# PIP 36:0

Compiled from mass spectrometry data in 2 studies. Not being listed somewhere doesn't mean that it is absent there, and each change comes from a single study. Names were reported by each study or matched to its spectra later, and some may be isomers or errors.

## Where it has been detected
- A549-ACE2 cells (Homo sapiens) — 1 study
- brain (Mus musculus) — 1 study
- colon (Mus musculus) — 1 study
- heart (Mus musculus) — 1 study
- kidney (Mus musculus) — 1 study
- liver (Mus musculus) — 1 study
- lung (Mus musculus) — 1 study
- pancreas (Mus musculus) — 1 study
- skeletal muscle (Mus musculus) — 1 study
- small intestine (Mus musculus) — 1 study
- spleen (Mus musculus) — 1 study
- stomach (Mus musculus) — 1 study
- testis (Mus musculus) — 1 study
- white adipose tissue (Mus musculus) — 1 study
- embryonic fibroblasts (Mus musculus) — 1 study

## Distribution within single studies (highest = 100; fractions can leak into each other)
- Mus musculus: brain 100, spleen 63, stomach 30, kidney 30, down to white adipose tissue 14

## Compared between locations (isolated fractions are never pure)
- liver vs brain, in Mus musculus: 5.3x lower (n=3)